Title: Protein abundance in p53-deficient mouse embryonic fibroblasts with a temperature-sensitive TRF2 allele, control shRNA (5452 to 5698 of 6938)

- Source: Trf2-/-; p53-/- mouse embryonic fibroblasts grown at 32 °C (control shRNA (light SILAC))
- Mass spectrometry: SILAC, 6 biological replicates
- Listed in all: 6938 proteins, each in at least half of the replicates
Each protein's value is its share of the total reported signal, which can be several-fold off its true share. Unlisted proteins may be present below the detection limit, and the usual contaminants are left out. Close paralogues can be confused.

gene_name	protein_id	name	abundance (ppm)	seen_in
Cenpu	Q8C4M7	Centromere protein U	2.2	5/6
Tspyl1	O88852	Testis-specific Y-encoded-like protein 1	2.2	6/6
Usp40	Q8BWR4	Ubiquitin carboxyl-terminal hydrolase 40	2.2	5/6
Ppm1l	Q8BHN0	Protein phosphatase 1L	2.2	4/6
Znf532	Q6NXK2	Zinc finger protein 532	2.2	5/6
Prkd3	Q8K1Y2	Serine/threonine-protein kinase D3	2.2	5/6
Sp2	Q9D2H6	Transcription factor Sp2	2.2	6/6
Acd	Q5EE38	Adrenocortical dysplasia protein	2.2	6/6
Fam133b	Q9CVI2	Protein FAM133B	2.2	5/6
Cenpf	E9Q3P4	Centromere protein F	2.2	6/6
Taf8	Q9EQH4	Transcription initiation factor TFIID subunit 8	2.2	6/6
B4galt1	P15535	Beta-1,4-galactosyltransferase 1	2.2	5/6
Mrps18a	Q99N85	Large ribosomal subunit protein mL66	2.2	6/6
Pdf	S4R2K0	Peptide deformylase, mitochondrial	2.1	6/6
Srd5a3	Q9WUP4	Polyprenal reductase	2.1	4/6
Zeb1	Q64318	Zinc finger E-box-binding homeobox 1	2.1	6/6
Asf1b	Q9DAP7	Histone chaperone ASF1B	2.1	5/6
Nab1	Q61122	NGFI-A-binding protein 1	2.1	5/6
Creg1	O88668	Protein CREG1	2.1	4/6
Sgpp1	Q9JI99	Sphingosine-1-phosphate phosphatase 1	2.1	5/6
Rell1	Q8K2J7	RELT-like protein 1	2.1	6/6
Itprid2	Q922B9	Protein ITPRID2	2.1	4/6
Nf2	P46662	Merlin	2.1	6/6
Nuf2	Q99P69	Kinetochore protein Nuf2	2.1	6/6
Erich1	E9PY43	Glutamate rich 1	2.1	6/6
Tubgcp6	G5E8P0	Gamma-tubulin complex component 6	2.1	5/6
Bet1l	O35153	BET1-like protein	2.1	6/6
Snip1	Q8BIZ6	Smad nuclear-interacting protein 1	2.1	6/6
Rbm15b	Q6PHZ5	Putative RNA-binding protein 15B	2.1	5/6
Slc39a11	Q8BWY7	Zinc transporter ZIP11	2.1	5/6
Atrn	Q9WU60	Attractin	2.1	6/6
Tnfaip2	Q61333	Tumor necrosis factor alpha-induced protein 2	2.1	6/6
Zfp2	P08043	Zinc finger protein ZFP2	2.1	6/6
Rarg	P18911	Retinoic acid receptor gamma	2.1	6/6
Slc27a1	Q60714	Long-chain fatty acid transport protein 1	2.1	4/6
Chek1	O35280	Serine/threonine-protein kinase Chk1	2.1	5/6
Nfatc1	O88942	Nuclear factor of activated T-cells, cytoplasmic 1	2.1	6/6
Cnep1r1	Q3UJ81	Nuclear envelope phosphatase-regulatory subunit 1	2.1	5/6
Rnaseh2c	Q9CQ18	Ribonuclease H2 subunit C	2.1	6/6
Mgrn1	Q9D074	E3 ubiquitin-protein ligase MGRN1	2.1	6/6
Timm29	Q8BGX2	Mitochondrial import inner membrane translocase subunit Tim29	2.1	6/6
Fkbpl	O35450	FK506-binding protein-like	2.1	3/6
Chsy1	Q6ZQ11	Chondroitin sulfate synthase 1	2.1	4/6
Rspry1	Q8BVR6	RING finger and SPRY domain-containing protein 1	2.1	6/6
Syvn1	Q9DBY1	E3 ubiquitin-protein ligase synoviolin	2.1	6/6
Angptl2	Q9R045	Angiopoietin-related protein 2	2.1	6/6
Foxg1	Q60987	Forkhead box protein G1	2.1	4/6
Trafd1	Q3UDK1	TRAF-type zinc finger domain-containing protein 1	2.1	6/6
Dnaja4	Q9JMC3	DnaJ homolog subfamily A member 4	2.1	6/6
Extl2	Q9ES89	Exostosin-like 2	2.1	5/6
Meaf6	Q2VPQ9	Chromatin modification-related protein MEAF6	2.1	5/6
Rnf181	Q9CY62	E3 ubiquitin-protein ligase RNF181	2.1	5/6
Dynlt3	P56387	Dynein light chain Tctex-type 3	2.1	6/6
Tbc1d25	A1A5B6	TBC1 domain family member 25	2.1	4/6
Bub1	O08901	Mitotic checkpoint serine/threonine-protein kinase BUB1	2.1	5/6
Fdx2	Q9CPW2	Ferredoxin-2, mitochondrial	2.1	5/6
Zfp57	Q8C6P8	Zinc finger protein 57	2.1	6/6
Phlpp1	Q8CHE4	PH domain leucine-rich repeat-containing protein phosphatase 1	2.1	5/6
Hspbap1	Q8BK58	HSPB1-associated protein 1	2.1	5/6
Rhot2	Q8JZN7	Mitochondrial Rho GTPase 2	2.1	5/6
Cers6	Q8C172	Ceramide synthase 6	2.1	3/6
Eif2ak4	Q9QZ05	eIF-2-alpha kinase GCN2	2.1	5/6
Zfand1	Q8BFR6	AN1-type zinc finger protein 1	2.1	5/6
Zdhhc17	Q80TN5	Palmitoyltransferase ZDHHC17	2.1	4/6
Rtkn	Q8C6B2	Rhotekin	2.1	6/6
Atxn1l	P0C7T6	Ataxin-1-like	2.1	6/6
Arl5a	Q80ZU0	ADP-ribosylation factor-like protein 5A	2.1	5/6
Psmb10	O35955	Proteasome subunit beta type-10	2.1	3/6
Grk6	O70293	G protein-coupled receptor kinase 6	2.1	6/6
Kmt2d	Q6PDK2	Histone-lysine N-methyltransferase 2D	2.1	6/6
Bud13	Q8R149	BUD13 homolog	2	6/6
Man1a2	P39098	Mannosyl-oligosaccharide 1,2-alpha-mannosidase IB	2	4/6
Rftn2	Q8CHX7	Raftlin-2	2	5/6
Pigg	D3Z3Y1	Phosphatidylinositol glycan anchor biosynthesis, class G	2	6/6
Xylb	Q3TNA1	Xylulose kinase	2	6/6
Wdr37	Q8CBE3	WD repeat-containing protein 37	2	4/6
Nr2c2	P49117	Nuclear receptor subfamily 2 group C member 2	2	5/6
Ncoa7	Q6DFV7	Nuclear receptor coactivator 7	2	6/6
Opa3	Q505D7	Optic atrophy 3 protein homolog	2	5/6
Mpdz	Q8VBX6	Multiple PDZ domain protein	2	6/6
Znf740	Q6NZQ6	Zinc finger protein 740	2	6/6
Surf2	P09926	Surfeit locus protein 2	2	5/6
Mterf2	Q8BKY8	Transcription termination factor 2, mitochondrial	2	6/6
Aldh3a1	P47739	Aldehyde dehydrogenase, dimeric NADP-preferring	2	5/6
Ube2b	P63147	Ubiquitin-conjugating enzyme E2 B	2	5/6
Taf1	Q80UV9	Transcription initiation factor TFIID subunit 1	2	4/6
Cdk19	Q8BWD8	Cyclin-dependent kinase 19	2	6/6
Ccdc127	Q3TC33	Coiled-coil domain-containing protein 127	2	5/6
Nabp2	Q8R2Y9	SOSS complex subunit B1	2	5/6
Pld1	Q9Z280	Phospholipase D1	2	6/6
Cyp4f16	Q99N17	Cytochrome P450 CYP4F16	2	5/6
Akap10	O88845	A-kinase anchor protein 10, mitochondrial	2	4/6
Map2k5	Q9WVS7	Dual specificity mitogen-activated protein kinase kinase 5	2	6/6
Tgfb1i1	Q62219	Transforming growth factor beta-1-induced transcript 1 protein	2	6/6
Retsat	Q64FW2	All-trans-retinol 13,14-reductase	2	3/6
Actr8	Q8R2S9	Actin-related protein 8	2	6/6
Scrn3	Q3TMH2	Secernin-3	2	5/6
Tmem119	Q8R138	Transmembrane protein 119	2	3/6
Pou2f1	P25425	POU domain, class 2, transcription factor 1	2	6/6
Vangl1	Q80Z96	Vang-like protein 1	2	6/6
Mtmr12	Q80TA6	Myotubularin-related protein 12	2	6/6
Ebag9	Q9D0V7	Receptor-binding cancer antigen expressed on SiSo cells	2	5/6
Tatdn2	B7ZNL9	TatD DNase domain containing 2	2	6/6
Dctd	Q8K2D6	Deoxycytidylate deaminase	2	6/6
Hdac8	Q8VH37	Histone deacetylase 8	2	6/6
Zc3hav1l	Q8BFR1	Zinc finger CCCH-type antiviral protein 1-like	2	5/6
Fcgrt	Q61559	IgG receptor FcRn large subunit p51	2	5/6
Arl14ep	Q8BIX3	ARL14 effector protein	2	5/6
Mis12	Q9CY25	Protein MIS12 homolog	2	5/6
Vrk3	Q8K3G5	Serine/threonine-protein kinase VRK3	2	6/6
Ripk3	Q9QZL0	Receptor-interacting serine/threonine-protein kinase 3	2	6/6
Rasal2	D3YUS5	RAS protein activator like 2	2	5/6
Ripk2	P58801	Receptor-interacting serine/threonine-protein kinase 2	2	4/6
Dvl3	Q61062	Segment polarity protein dishevelled homolog DVL-3	2	6/6
Slc15a4	Q91W98	Solute carrier family 15 member 4	2	5/6
Rpusd4	Q9CWX4	Pseudouridylate synthase RPUSD4, mitochondrial	2	5/6
Dtd2	Q8BHA3	D-aminoacyl-tRNA deacylase 2	2	6/6
Orc6	Q9WUJ8	Origin recognition complex subunit 6	2	5/6
Kptn	Q8VCX6	KICSTOR complex protein kaptin	2	5/6
Rps6kb2	Q9Z1M4	Ribosomal protein S6 kinase beta-2	2	5/6
Camlg	P49070	Guided entry of tail-anchored proteins factor CAMLG	2	6/6
Prkg2	Q61410	cGMP-dependent protein kinase 2	2	6/6
Nr2f6	P43136	Nuclear receptor subfamily 2 group F member 6	2	4/6
Tmem176b	Q9R1Q6	Transmembrane protein 176B	2	6/6
Exog	Q8C163	Nuclease EXOG, mitochondrial	1.9	6/6
Kyat1	Q8BTY1	Kynurenine--oxoglutarate transaminase 1	1.9	5/6
Prr14	Q7TPN9	Proline-rich protein 14	1.9	4/6
Arl15	Q8BGR6	ADP-ribosylation factor-like protein 15	1.9	5/6
Lpar1	P61793	Lysophosphatidic acid receptor 1	1.9	6/6
Mrps12	O35680	Small ribosomal subunit protein uS12m	1.9	5/6
Pcif1	P59114	mRNA (2'-O-methyladenosine-N(6)-)-methyltransferase	1.9	6/6
Tmem161a	Q8VCA6	Transmembrane protein 161A	1.9	4/6
R3hdm2	Q80TM6	R3H domain-containing protein 2	1.9	6/6
Fam185a	Q7TPD2	Protein FAM185A	1.9	6/6
Neo1	P97798	Neogenin	1.9	6/6
Pphln1	Q8K2H1	Periphilin-1	1.9	6/6
Pus7l	Q8CE46	Pseudouridylate synthase PUS7L	1.9	5/6
Nfatc3	P97305	Nuclear factor of activated T-cells, cytoplasmic 3	1.9	4/6
Wdr45b	Q9CR39	WD repeat domain phosphoinositide-interacting protein 3	1.9	6/6
Fhip1b	Q3U2I3	FHF complex subunit HOOK-interacting protein 1B	1.9	6/6
Thnsl2	Q80W22	Threonine synthase-like 2	1.9	5/6
Stard10	Q9JMD3	START domain-containing protein 10	1.9	4/6
Iap	P03975	IgE-binding protein	1.9	6/6
Ccdc51	Q3URS9	Mitochondrial potassium channel	1.9	6/6
Id1	P20067	DNA-binding protein inhibitor ID-1	1.9	5/6
Rdh14	Q9ERI6	Retinol dehydrogenase 14	1.9	6/6
Birc5	O70201	Baculoviral IAP repeat-containing protein 5	1.9	4/6
Pick1	E9QAC6	Galectin	1.9	4/6
Foxa2	P35583	Hepatocyte nuclear factor 3-beta	1.9	5/6
Loxl3	Q9Z175	Lysyl oxidase homolog 3	1.9	6/6
Pigu	Q8K358	GPI-anchor transamidase component PIGU	1.9	4/6
Echdc1	Q9D9V3	Ethylmalonyl-CoA decarboxylase	1.9	3/6
Dab2ip	Q3UHC7	Disabled homolog 2-interacting protein	1.9	5/6
Slc35f6	Q8VE96	Solute carrier family 35 member F6	1.9	4/6
Hax1	O35387	HCLS1-associated protein X-1	1.9	5/6
Pabir1	Q9DB52	P2R1A-PPP2R2A-interacting phosphatase regulator 1	1.9	6/6
Nol12	Q8BG17	Nucleolar protein 12	1.9	5/6
Ctif	Q6PEE2	CBP80/20-dependent translation initiation factor	1.9	6/6
Rab24	P35290	Ras-related protein Rab-24	1.9	6/6
Tbp	P29037	TATA-box-binding protein	1.9	6/6
Rbl2	Q64700	Retinoblastoma-like protein 2	1.9	6/6
Rybp	Q8CCI5	RING1 and YY1-binding protein	1.9	6/6
Rassf1	Q99MK9	Ras association domain-containing protein 1	1.9	6/6
Baz2a	Q91YE5	Bromodomain adjacent to zinc finger domain protein 2A	1.9	3/6
Suv39h1	O54864	Histone-lysine N-methyltransferase SUV39H1	1.9	6/6
Inpp5k	Q8C5L6	Inositol polyphosphate 5-phosphatase K	1.9	6/6
Armcx4	E9PWM3	Armadillo repeat containing, X-linked 4	1.9	5/6
Bet1	O35623	BET1 homolog	1.9	4/6
Fgfr1	P16092	Fibroblast growth factor receptor 1	1.9	5/6
Rc3h1	Q4VGL6	Roquin-1	1.8	6/6
Sgtb	Q8VD33	Small glutamine-rich tetratricopeptide repeat-containing protein beta	1.8	5/6
Bltp3a	B2KF50	Bridge-like lipid transfer protein family member 3A	1.8	6/6
Pals1	Q9JLB2	Protein PALS1	1.8	4/6
Pimreg	Q8BFY7	Protein PIMREG	1.8	6/6
Wdr47	Q8CGF6	WD repeat-containing protein 47	1.8	4/6
Anapc11	Q9CPX9	Anaphase-promoting complex subunit 11	1.8	5/6
Slc11a2	P49282	Natural resistance-associated macrophage protein 2	1.8	5/6
Cdkal1	Q91WE6	Threonylcarbamoyladenosine tRNA methylthiotransferase	1.8	6/6
Smn1	P97801	Survival motor neuron protein	1.8	3/6
Ap3s2	Q8BSZ2	AP-3 complex subunit sigma-2	1.8	6/6
Hdac5	Q9Z2V6	Histone deacetylase 5	1.8	6/6
Gpc6	Q9R087	Glypican-6	1.8	5/6
Ldlrap1	Q8C142	Low density lipoprotein receptor adapter protein 1	1.8	5/6
Fut11	Q8BHC9	GDP-fucose protein O-fucosyltransferase 4	1.8	6/6
Zfyve1	Q810J8	Zinc finger FYVE domain-containing protein 1	1.8	6/6
Fam111a	Q9D2L9	Serine protease FAM111A	1.8	6/6
Rnf31	Q924T7	E3 ubiquitin-protein ligase RNF31	1.8	5/6
Naa40	Q8VE10	N-alpha-acetyltransferase 40	1.8	4/6
Mcrip2	Q9CQB2	MAPK regulated corepressor interacting protein 2	1.8	6/6
Mob2	Q8VI63	MOB kinase activator 2	1.8	5/6
Gsta1/Gsta2	P13745	Glutathione S-transferase A1	1.8	6/6
Sesn3	Q9CYP7	Sestrin-3	1.8	4/6
Hmgxb4	Q80Y32	High mobility group protein 2-like 1	1.8	6/6
Taf12	Q8VE65	Transcription initiation factor TFIID subunit 12	1.8	5/6
Gemin7	Q9CWY4	Gem-associated protein 7	1.8	5/6
Lrsam1	Q80ZI6	E3 ubiquitin-protein ligase LRSAM1	1.8	5/6
Mcl1	P97287	Induced myeloid leukemia cell differentiation protein Mcl-1 homolog	1.8	5/6
Sox4	Q06831	Transcription factor SOX-4	1.8	4/6
Atg4a	Q8C9S8	Cysteine protease ATG4A	1.8	6/6
Vps72	Q62481	Vacuolar protein sorting-associated protein 72 homolog	1.8	5/6
Pole2	O54956	DNA polymerase epsilon subunit 2	1.8	5/6
Ccnyl1	D3YUJ3	Cyclin-Y-like protein 1	1.8	5/6
Ctnnbip1	Q9JJN6	Beta-catenin-interacting protein 1	1.8	5/6
Eef1akmt2	Q9D853	EEF1A lysine methyltransferase 2	1.8	5/6
Trappc10	Q3TLI0	Trafficking protein particle complex subunit 10	1.8	5/6
Lrrk2	Q5S006	Leucine-rich repeat serine/threonine-protein kinase 2	1.8	6/6
Ube4a	E9Q735	Ubiquitin conjugation factor E4 A	1.8	5/6
Snx33	Q4VAA7	Sorting nexin-33	1.7	3/6
Setd6	Q9CWY3	N-lysine methyltransferase SETD6	1.7	6/6
Lrch1	P62046	Leucine-rich repeat and calponin homology domain-containing protein 1	1.7	4/6
Slc14a1	Q8VHL0	Urea transporter 1	1.7	6/6
Ercc2	O08811	General transcription and DNA repair factor IIH helicase subunit XPD	1.7	6/6
Mmtag2	Q99LX5	Multiple myeloma tumor-associated protein 2 homolog	1.7	4/6
Fbxo28	Q8BIG4	F-box only protein 28	1.7	6/6
Scara3	Q8C850	Scavenger receptor class A member 3	1.7	4/6
Wasf1	Q8R5H6	Actin-binding protein WASF1	1.7	6/6
Shq1	Q7TMX5	Protein SHQ1 homolog	1.7	6/6
Dcaf11	Q91VU6	DDB1- and CUL4-associated factor 11	1.7	6/6
Cemip2	Q5FWI3	Cell surface hyaluronidase	1.7	4/6
Pinx1	Q9CZX5	PIN2/TERF1-interacting telomerase inhibitor 1	1.7	5/6
Ift20	Q61025	Intraflagellar transport protein 20 homolog	1.7	6/6
Cenpc	P49452	Centromere protein C	1.7	6/6
Crtc1	Q68ED7	CREB-regulated transcription coactivator 1	1.7	5/6
Clybl	Q8R4N0	Citramalyl-CoA lyase, mitochondrial	1.7	5/6
Nhsl3	A2A7S8	NHS-like protein 3	1.7	6/6
Xpc	P51612	DNA repair protein complementing XP-C cells homolog	1.7	3/6
Nrbf2	Q8VCQ3	Nuclear receptor-binding factor 2	1.7	5/6
Malt1	Q2TBA3	Mucosa-associated lymphoid tissue lymphoma translocation protein 1 homolog	1.7	6/6
Dhx57	Q6P5D3	Putative ATP-dependent RNA helicase DHX57	1.7	6/6
Mthfsd	D3Z4L1	Methenyltetrahydrofolate synthase domain-containing protein	1.7	3/6
Tmt1a	Q8C6B0	Methyltransferase like 7A1	1.7	4/6
Thtpa	Q8JZL3	Thiamine-triphosphatase	1.7	6/6
Stk25	Q9Z2W1	Serine/threonine-protein kinase 25	1.7	6/6
Snx30	Q8CE50	Sorting nexin-30	1.7	5/6
Pex12	Q8VC48	Peroxisome assembly protein 12	1.7	5/6
Phka2	Q8BWJ3	Phosphorylase b kinase regulatory subunit alpha, liver isoform	1.7	6/6
Ifrd1	P19182	Interferon-related developmental regulator 1	1.7	5/6
Ccpg1	Q640L3	Cell cycle progression protein 1	1.7	5/6
Mbd1	Q9Z2E2	Methyl-CpG-binding domain protein 1	1.7	6/6
Foxj3	Q8BUR3	Forkhead box protein J3	1.7	6/6
Fbxo21	Q8VDH1	F-box only protein 21	1.7	6/6
Gigyf1	Q99MR1	GRB10-interacting GYF protein 1	1.7	5/6
Nsmce1	Q9D720	Non-structural maintenance of chromosomes element 1 homolog	1.7	4/6
Mospd1	Q8VEL0	Motile sperm domain-containing protein 1	1.7	6/6
Mettl6	Q8BVH9	tRNA N(3)-cytidine methyltransferase METTL6	1.7	6/6
Nit1	Q8VDK1	Deaminated glutathione amidase	1.7	4/6
Thbs3	Q05895	Thrombospondin-3	1.7	6/6